DIMBOA UDP-glucosyltransferase BX8 (Bx8), Zea mays

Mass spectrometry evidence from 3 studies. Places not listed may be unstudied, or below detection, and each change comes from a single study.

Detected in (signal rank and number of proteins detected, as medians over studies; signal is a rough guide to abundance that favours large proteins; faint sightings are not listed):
- leaf [no. 410 of 1400 (2 studies, 59 to 760)]
- root [no. 380 of 1000 (2 studies, 86 to 680)]

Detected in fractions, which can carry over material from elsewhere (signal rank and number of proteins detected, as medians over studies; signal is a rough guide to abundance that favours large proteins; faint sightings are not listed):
- root apoplast, apoplastic fluid [no. 320 of 1200 (1 study)]

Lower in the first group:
- leaves of popcorn maize seedlings of the osmotic-sensitive inbred line 1877-3 | PEG osmotic stress vs control in sensitive line | 1.8-fold (n=3)